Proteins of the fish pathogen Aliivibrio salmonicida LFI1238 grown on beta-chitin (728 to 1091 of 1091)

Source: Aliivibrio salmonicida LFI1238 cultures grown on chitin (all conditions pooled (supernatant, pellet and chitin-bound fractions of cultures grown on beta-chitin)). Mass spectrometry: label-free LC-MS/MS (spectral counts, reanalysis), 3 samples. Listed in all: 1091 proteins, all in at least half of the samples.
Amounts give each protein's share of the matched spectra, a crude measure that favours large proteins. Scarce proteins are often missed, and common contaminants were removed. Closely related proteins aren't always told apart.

rank,gene_name,protein,amount (ppm)
728,VSAL_I1156,YrdC-like domain-containing protein,230
729,VSAL_p840_64,Calcineurin-like phosphoesterase,230
730,varA,Response regulator VarA,230
731,udk,Uridine kinase,230
732,aphB,Transcriptional regulator AphB,230
733,yidA,Phosphatase,230
734,VSAL_II0496,aminomethyltransferase,230
735,VSAL_I2972,Zinc-binding alcohol dehydrogenase,230
736,fadJ,enoyl-CoA hydratase,230
737,VSAL_p840_41,Plasmid partition protein B,230
738,lpxA,Acyl-[acyl-carrier-protein]--UDP-N-acetylglucosamine O-acyltransferase,230
739,VSAL_I2897,Flagellar protein FliL,220
740,tadA,"Type II/IV secretion system protein, ATP binding domain",220
741,VSAL_I2882,Transposase,220
742,glgA,Glycogen synthase,210
743,VSAL_II0911,Probable ATP-binding protein YbiT,210
744,metF,Methylenetetrahydrofolate reductase,210
745,rpsO,Small ribosomal subunit protein uS15,210
746,rmlA,Glucose-1-phosphate thymidylyltransferase,210
747,djlA,Co-chaperone protein DjlA,210
748,gne,UDP-glucose 4-epimerase,210
749,fliM,Flagellar motor switch protein FliM,210
750,VSAL_I3043,Transposase,210
751,imp,LPS-assembly protein LptD,210
752,torD,Chaperone protein TorD,210
753,VSAL_I1341,Lipoprotein,210
754,rpmI,Large ribosomal subunit protein bL35,210
755,atpC,ATP synthase epsilon chain,210
756,rpmD,Large ribosomal subunit protein uL30,210
757,bolA,DNA-binding transcriptional regulator BolA,210
758,VSAL_I0533,Probable Fe(2+)-trafficking protein,210
759,VSAL_I2736,2-oxoadipate dioxygenase/decarboxylase,210
760,folD,Bifunctional protein FolD,210
761,ubiD,3-octaprenyl-4-hydroxybenzoate carboxy-lyase,210
762,ruvB,Holliday junction branch migration complex subunit RuvB,210
763,gloA,Lactoylglutathione lyase,200
764,VSAL_I1705,Sulfurtransferase,200
765,VSAL_I0991,Zinc ribbon-containing protein,200
766,VSAL_I2085,Heat shock protein,200
767,fnr,Fumarate and nitrate reduction regulatory protein,200
768,mshN,"Type IV pilus, mannose-sensitive hemagglutinin D (MSHN)",200
769,VSAL_I0093,Cytochrome c,200
770,lolA,Outer-membrane lipoprotein carrier protein,200
771,VSAL_I0877,Aldehyde dehydrogenase,200
772,flgD,Basal-body rod modification protein FlgD,200
773,gcvR,Glycine cleavage system transcriptional repressor,200
774,VSAL_II0784,Exported protein,200
775,flgI,Flagellar P-ring protein,200
776,mshA,"Type IV pilus, mannose-sensitive hemagglutinin A",190
777,uup,ATP-binding protein Uup,180
778,cds1,L-cysteine desulfhydrase Cds1,180
779,VSAL_I0048,Sporulation-control protein,180
780,proB,Glutamate 5-kinase,180
781,VSAL_I1421,Sulfurtransferase (Rhodanese-like protein),180
782,ubiK,Ubiquinone biosynthesis accessory factor UbiK,180
783,rnfC,Ion-translocating oxidoreductase complex subunit C,180
784,tdk,Thymidine kinase,180
785,sdaA,L-serine dehydratase,180
786,VSAL_I0047,Protein YihD,180
787,purT,Formate-dependent phosphoribosylglycinamide formyltransferase,180
788,pdxH,Pyridoxine/pyridoxamine 5'-phosphate oxidase,180
789,rsmA,Ribosomal RNA small subunit methyltransferase A,180
790,VSAL_II0636,Translation initiation factor SUI1,180
791,luxB,Alkanal monooxygenase,180
792,VSAL_II0585,Uncharacterized protein,180
793,gpsA,Glycerol-3-phosphate dehydrogenase,180
794,syd,Protein Syd,180
795,npdA,NAD-dependent protein deacylase,180
796,rnc,Ribonuclease 3,180
797,VSAL_I1091,Deoxyguanosinetriphosphate triphosphohydrolase-like protein,180
798,truA,tRNA pseudouridine synthase A,180
799,cyaY,Iron-sulfur cluster assembly protein CyaY,180
800,VSAL_I1162,Protein YciN,180
801,VSAL_II0490,Aminopyrimidine aminohydrolase,180
802,VSAL_I0676,Multidrug DMT transporter permease,180
803,clpA,ATP-dependent Clp protease ATP-binding subunit ClpA,180
804,VSAL_I1793,Exported protein,180
805,ispF,"2-C-methyl-D-erythritol 2,4-cyclodiphosphate synthase",180
806,pdxA,4-hydroxythreonine-4-phosphate dehydrogenase,180
807,argR,Arginine repressor,180
808,rlmG,Ribosomal RNA large subunit methyltransferase G,180
809,VSAL_I0229,Cytochrome c,180
810,VSAL_I1536,Elongation factor P-like protein,180
811,bamD,Outer membrane protein assembly factor BamD,180
812,VSAL_I1883,Lipoprotein,180
813,trpC,Multifunctional fusion protein,180
814,hpcD,5-carboxymethyl-2-hydroxymuconate isomerase,180
815,xni,Flap endonuclease Xni,180
816,VSAL_I1223,Outer membrane protein A,180
817,glpR,Glycerol-3-phosphate repressor protein,180
818,mnmE,tRNA modification GTPase MnmE,160
819,lpxC,UDP-3-O-acyl-N-acetylglucosamine deacetylase,160
820,VSAL_I2850,Co-chaperone DjlA N-terminal domain-containing protein,160
821,VSAL_II0796,Membrane protein,160
822,nagZ,Beta-hexosaminidase,160
823,lepA,Elongation factor 4,160
824,VSAL_p840_48,Uncharacterized protein,160
825,rpoS,RNA polymerase sigma factor RpoS,160
826,VSAL_I1419,Acetyltransferase,160
827,fmt,Methionyl-tRNA formyltransferase,160
828,VSAL_II1036,Small-conductance mechanosensitive channel,160
829,nqrB,Na(+)-translocating NADH-quinone reductase subunit B,160
830,purR,HTH-type transcriptional repressor PurR,160
831,trxC,Thioredoxin,160
832,uspF,Universal stress protein,160
833,VSAL_I0405,Membrane protein,160
834,cpdA,"3',5'-cyclic adenosine monophosphate phosphodiesterase CpdA",160
835,cdd,Cytidine deaminase,160
836,VSAL_II0559,DUF2442 domain-containing protein,160
837,thiE,Thiamine-phosphate synthase,160
838,VSAL_I3045,DUF86 domain-containing protein,160
839,rmlC,"dTDP-4-dehydrorhamnose 3,5-epimerase",160
840,VSAL_I2095,Outer membrane protein,160
841,VSAL_I0393,Transposase,160
842,kdsB,3-deoxy-manno-octulosonate cytidylyltransferase,160
843,mutT,8-oxo-dGTP diphosphatase,160
844,cheB,Protein-glutamate methylesterase/protein-glutamine glutaminase,160
845,VSAL_II1014,Transmembrane protein,160
846,VSAL_I0899,Dihydropicolinate synthase,160
847,VSAL_II0605,UPF0502 protein VSAL_II0605,160
848,VSAL_I2060,Uncharacterized protein,160
849,VSAL_I2854,Regulator of RNA polymerase sigma (70) subunit,160
850,VSAL_I2048,Multiprotein complex assembly protein,160
851,rsgA,Small ribosomal subunit biogenesis GTPase RsgA,160
852,trpG,anthranilate synthase,160
853,tadZ,Type II secretion system protein Z,160
854,flaK,Sigma 54 dependent transcription regulator,160
855,VSAL_II0168,Exported protein,160
856,cysB,HTH-type transcriptional regulator CysB,160
857,flhF,Flagellar biosynthesis protein FlhF,160
858,VSAL_I0132,Lipoprotein,160
859,hexR,HTH-type transcriptional regulator HexR,160
860,minD,Septum site-determining protein MinD,160
861,frp,NADPH-flavin oxidoreductase,160
862,cpoB,Cell division coordinator CpoB,160
863,cfxP,Probable phosphoribulokinase,160
864,atpB,ATP synthase subunit a,140
865,avtA,Valine--pyruvate aminotransferase (Alanine--valine transaminase),140
866,VSAL_I3051,Membrane protein,140
867,hisS,Histidine--tRNA ligase,140
868,VSAL_II0712,Methyl-accepting chemotaxis citrate transducer,140
869,ubiE,Ubiquinone/menaquinone biosynthesis C-methyltransferase UbiE,140
870,rnfG,Ion-translocating oxidoreductase complex subunit G,140
871,calB,Aldehyde dehydrogenase,140
872,prmA,Ribosomal protein L11 methyltransferase,140
873,rpoN,RNA polymerase sigma-54 factor,140
874,thrB,Homoserine kinase,140
875,lpxD,UDP-3-O-acylglucosamine N-acyltransferase,140
876,purK,N5-carboxyaminoimidazole ribonucleotide synthase,140
877,VSAL_I0884,Exported protein,140
878,VSAL_I1352,Organic solvent efflux pump (Periplasmic linker protein component),140
879,cutC,PF03932 family protein CutC,140
880,argHA,Argininosuccinate lyase,140
881,sdhC,Succinate dehydrogenase cytochrome b556 subunit,140
882,VSAL_I0509,STAS domain-containing protein,140
883,petB,Cytochrome b,140
884,mpl,"UDP-N-acetylmuramate--L-alanyl-gamma-D-glutamyl-meso-2,6-diaminoheptandioate ligase",140
885,VSAL_I0541,"Membrane protein, related to K+ transport",140
886,lptE,LPS-assembly lipoprotein LptE,140
887,VSAL_I1269,ribonucleoside-diphosphate reductase,140
888,murI,Glutamate racemase,140
889,VSAL_II0626,PhnA protein,140
890,lipA,Lipoyl synthase,140
891,yfhQ,tRNA (cytidine/uridine-2'-O-)-methyltransferase TrmJ,140
892,dbpA,ATP-independent RNA helicase (DEAD/DEAH box helicase),140
893,thiM,Hydroxyethylthiazole kinase,140
894,uvrD,DNA helicase II,140
895,VSAL_I1385,Fructosamine kinase,140
896,btuB,Vitamin B12 transporter BtuB,140
897,VSAL_I1696,Glutaredoxin-3 (Grx3),140
898,glpD,Glycerol-3-phosphate dehydrogenase,140
899,VSAL_I2982,Universal stress protein,140
900,hemG,Protoporphyrinogen IX dehydrogenase [quinone],140
901,ispG,4-hydroxy-3-methylbut-2-en-1-yl diphosphate synthase (flavodoxin),140
902,VSAL_II0571,RNA binding protein,140
903,matP,Macrodomain Ter protein,140
904,VSAL_I0700,Zn-ribbon-containing protein,140
905,VSAL_II0599,Membrane protein,140
906,bioB,Biotin synthase,140
907,VSAL_I1145,YCII-related domain-containing protein,140
908,rbsD,D-ribose pyranase,140
909,potD,Putrescine-binding periplasmic protein,140
910,VSAL_I1593,Uncharacterized protein,140
911,flhG,Flagellar biosynthesis protein FlhG (Flagellar number regulator),140
912,VSAL_II0268,Exported protein,140
913,VSAL_p840_40,Plasmid partition protein A,140
914,VSAL_I2680,Adenylate cyclase,140
915,bglI,Phosphotransferase system (PTS) component IIA,130
916,VSAL_I1155,Polymerase/histidinol phosphatase N-terminal domain-containing protein,130
917,hutI,Imidazolonepropionase,130
918,VSAL_I1995,Phospholipase A1,130
919,VSAL_II0075,DSBA-like thioredoxin domain-containing protein,130
920,proC,Pyrroline-5-carboxylate reductase,130
921,VSAL_II0723,"Transcriptional regulator, response regulator",130
922,VSAL_II0611,Phospholipid/glycerol acyltransferase domain-containing protein,120
923,queA,S-adenosylmethionine:tRNA ribosyltransferase-isomerase,120
924,VSAL_I1808,Enoyl reductase (ER) domain-containing protein,120
925,pilT,"Twitching mobility protein PilT, type II/IV secretion system protein",120
926,VSAL_I0567,Sigma-54 interacting regulatory protein,120
927,metL,Bifunctional aspartokinase/homoserine dehydrogenase,120
928,VSAL_II0815,Uncharacterized protein,120
929,VSAL_p320_22,Uncharacterized protein,120
930,VSAL_I1028,Major capsid protein,120
931,VSAL_I1820,Lipoprotein,110
932,VSAL_II1002,Sodium/proton-dependent alanine carrier protein,110
933,rluC,Pseudouridine synthase,110
934,VSAL_I2257,Ferrous iron transport protein FeoA,110
935,dapF,Diaminopimelate epimerase,110
936,ubiG,Ubiquinone biosynthesis O-methyltransferase,110
937,VSAL_I1773,CinA-like protein,110
938,sodC,Superoxide dismutase,110
939,VSAL_I1053,2-oxoglutarate-dependent ethylene/succinate-forming enzyme,110
940,adhC,S-(hydroxymethyl)glutathione dehydrogenase,110
941,VSAL_I1500,Uncharacterized protein,110
942,VSAL_II0407,Glutathione-regulated potassium-efflux system ancillary protein,110
943,yibK,tRNA (cytidine(34)-2'-O)-methyltransferase,110
944,VSAL_I2165,Phosphohistidine phosphatase SixA,110
945,thiI,tRNA sulfurtransferase,110
946,VSAL_I3048,Acetyltransferase,110
947,VSAL_I0993,Magnesium and cobalt efflux protein CorC,110
948,VSAL_I0273,Exported protein,110
949,aroE,Shikimate dehydrogenase (NADP(+)),110
950,bioD,ATP-dependent dethiobiotin synthetase BioD,110
951,VSAL_I1542,GAF domain-containing protein,110
952,VSAL_I2254,Transporter,110
953,VSAL_I0407,Opacity-associated protein A,110
954,trhO,tRNA uridine(34) hydroxylase,110
955,VSAL_I2516,Nucleoside triphosphate pyrophosphohydrolase,110
956,VSAL_II0509,Uncharacterized protein,110
957,VSAL_I1222,Outer membrane protein,110
958,VSAL_I1404,VOC domain-containing protein,110
959,VSAL_I2227,Iron-sulfur cluster carrier protein,110
960,VSAL_II0842,NADP or NAD utilising oxidoreductase,110
961,VSAL_II0547,Plasmid stabilisation system protein,110
962,VSAL_I1396,DNA-damage-inducible protein I (DinI),110
963,VSAL_I0181,Membrane associated sulfatase,110
964,nagA,N-acetylglucosamine-6-phosphate deacetylase,110
965,rimM,Ribosome maturation factor RimM,110
966,VSAL_I1055,Phosphorylase,110
967,lexA,LexA repressor,110
968,VSAL_II0504,"Signal transduction protein, histidine kinase",110
969,VSAL_I1482,3-oxoacyl-[acyl-carrier-protein] reductase FabG,110
970,VSAL_I1589,Cupin type-2 domain-containing protein,110
971,VSAL_I0267,"HTH-type transcriptional regulator, tetR-family",110
972,rnt,Ribonuclease T,110
973,dxs,1-deoxy-D-xylulose-5-phosphate synthase,110
974,VSAL_I1646,Toxin HigB-2,110
975,VSAL_I0400,Exported protein,110
976,napB,"Periplasmic nitrate reductase, electron transfer subunit",110
977,VSAL_I2990,Metallopeptidase,110
978,VSAL_I1527,"HTH-type transcriptional regulator, TetR family",110
979,VSAL_I2824,"Transcriptional regulator, LuxR response regulator receiver",110
980,motY,Sodium-type flagellar protein MotY,110
981,VSAL_I1127,Primosomal replication protein N,110
982,cpxR,"Transcriptional regulator, CpxR",110
983,VSAL_I0756,DUF3622 domain-containing protein,93
984,nagE,PTS permease for N-acetylglucosamine and glucose,93
985,VSAL_I1484,Short chain dehydrogenase,93
986,mshB,"Type IV pilus, prepilin-like protein (MSHB)",93
987,VSAL_II0868,Lipoprotein,93
988,fdx,2Fe-2S ferredoxin,92
989,bamE,Outer membrane protein assembly factor BamE,92
990,VSAL_II0564,Glutathione peroxidase,92
991,dsbE,Thiol:disulfide interchange protein DsbE (Cytochrome c biogenesis protein CcmG),92
992,astD,N-succinylglutamate 5-semialdehyde dehydrogenase,92
993,VSAL_II0824,Ascorbate-specific PTS system EIIC component,92
994,queF,NADPH-dependent 7-cyano-7-deazaguanine reductase,92
995,dnaX,DNA polymerase III subunit gamma/tau,92
996,VSAL_II0743,AAA+ ATPase domain-containing protein,92
997,phoB,Phosphate regulon transcriptional regulatory protein PhoB,92
998,VSAL_II0604,Polymer-forming cytoskeletal protein,92
999,era,GTPase Era,92
1000,panB,3-methyl-2-oxobutanoate hydroxymethyltransferase,92
1001,sohB,Probable protease SohB,92
1002,ttcA,tRNA-cytidine(32) 2-sulfurtransferase,92
1003,rsmB,Ribosomal RNA small subunit methyltransferase B,92
1004,rpmH,Large ribosomal subunit protein bL34,92
1005,fliH,Flagellar assembly protein FliH,92
1006,VSAL_II0540,N-acetyltransferase domain-containing protein,92
1007,ubiJ,Ubiquinone biosynthesis accessory factor UbiJ,92
1008,VSAL_I1312,Helicase (DEAD/DEAH box helicase),92
1009,VSAL_I1781,Exported protein,92
1010,ppiC,peptidylprolyl isomerase,92
1011,kdsD,Arabinose 5-phosphate isomerase,92
1012,ligA,DNA ligase,91
1013,VSAL_II0522,Membrane protein,91
1014,flaD,Flagellin,91
1015,ispH,4-hydroxy-3-methylbut-2-enyl diphosphate reductase,91
1016,ispB,Octaprenyl diphosphate synthase,91
1017,folA,Dihydrofolate reductase,91
1018,VSAL_I1528,VOC domain-containing protein,91
1019,VSAL_I0665,Purine nucleoside phosphorylase,91
1020,VSAL_I0163,Uncharacterized protein,91
1021,astA,Arginine N-succinyltransferase,91
1022,VSAL_p840_30,DNA-binding transcriptional repressor CapW winged helix-turn-helix domain-containing protein,91
1023,VSAL_I2671,Esterase YqiA,91
1024,VSAL_I3003,TatD related DNase,91
1025,recJ,Single-stranded-DNA-specific exonuclease RecJ,91
1026,apaH,"Bis(5'-nucleosyl)-tetraphosphatase, symmetrical",91
1027,fdhD,Sulfur carrier protein FdhD,91
1028,VSAL_I1334,Thioesterase,91
1029,VSAL_II0948,ABC transporter ATP-binding protein,91
1030,recC,RecBCD enzyme subunit RecC,91
1031,VSAL_I1848,Putative glucose-6-phosphate 1-epimerase,91
1032,VSAL_I1356,Uncharacterized protein,91
1033,VSAL_II0293,DUF1415 domain-containing protein,90
1034,VSAL_p840_22,Uncharacterized protein,90
1035,rnhB,Ribonuclease HII,90
1036,murB,UDP-N-acetylenolpyruvoylglucosamine reductase,90
1037,tsaD,tRNA N6-adenosine threonylcarbamoyltransferase,90
1038,thiD,hydroxymethylpyrimidine kinase,90
1039,prmB,Ribosomal protein uL3 glutamine methyltransferase,90
1040,VSAL_I1577,Exported protein,90
1041,sbcB,Exodeoxyribonuclease I,90
1042,VSAL_II0840,endopeptidase La,90
1043,VSAL_II0776,Nucleoprotein/polynucleotide-associated enzyme,90
1044,VSAL_II0770,Alpha-galactosidase,90
1045,ispA,Geranyltranstransferase,70
1046,panC,Pantothenate synthetase,70
1047,VSAL_I0507,Toluene tolerance protein Ttg2C,70
1048,deoA,Thymidine phosphorylase,70
1049,trmA,tRNA/tmRNA (uracil-C(5))-methyltransferase,70
1050,VSAL_II0054,Cadherin-like domain-containing protein,70
1051,VSAL_II0251,Protein kinase domain-containing protein,70
1052,VSAL_p320_30,Uncharacterized protein,70
1053,aotP,"Arginine/ornithine periplasmic binding protein-dependent transporter, ATP-binding component",70
1054,metN,D-methionine transport ATP-binding protein MetN,70
1055,murF,UDP-N-acetylmuramoyl-tripeptide--D-alanyl-D-alanine ligase,69
1056,mltA,Membrane-bound lytic murein transglycosylase A,69
1057,VSAL_I2678,Methyl-accepting chemotaxis protein,69
1058,malS,Alpha-amylase,69
1059,VSAL_II0542,Antitoxin,69
1060,VSAL_I0027,DUF2971 domain-containing protein,69
1061,VSAL_I1826,Heat-shock chaperone protein,69
1062,VSAL_I1282,"Transporter, BCCT family",69
1063,VSAL_I1078,Sporulation and cell division protein,69
1064,hemX,Uroporphyrin-III C-methyltransferase HemX,69
1065,sbcD,Nuclease SbcCD subunit D,69
1066,VSAL_II0884,Glutaredoxin,69
1067,parA,Plasmid partition protein,68
1068,cysE,Serine acetyltransferase,68
1069,dnaN,Beta sliding clamp,68
1070,VSAL_I0028,Uncharacterized protein,68
1071,ruvA,Holliday junction branch migration complex subunit RuvA,68
1072,VSAL_I2450,Exported protein,68
1073,epsD,General secretion pathway protein D,68
1074,VSAL_I1506,Phenazine biosynthesis-like protein,68
1075,yeiG,S-formylglutathione hydrolase,68
1076,rsmJ,Ribosomal RNA small subunit methyltransferase J,68
1077,neuC,Polysialic acid biosynthesis protein P7,68
1078,thrA,Bifunctional aspartokinase/homoserine dehydrogenase,68
1079,yoeB,Toxin YoeB,67
1080,VSAL_II0695,PilZ domain-containing protein,67
1081,rctB,OriCII binding protein RctB,67
1082,diaA,Phosphoheptose isomerase,67
1083,VSAL_I1217,DUF1993 domain-containing protein,67
1084,VSAL_I1009,Probable exclusion protein,67
1085,VSAL_I0633,Competence-damaged protein,67
1086,VSAL_I2081,Phospholipase D,67
1087,surE,5'-nucleotidase SurE,67
1088,ampC,Beta-lactamase,67
1089,uvrB,UvrABC system protein B,67
1090,VSAL_I1054,Acetyltransferase,67
1091,VSAL_I2930,Signaling protein,67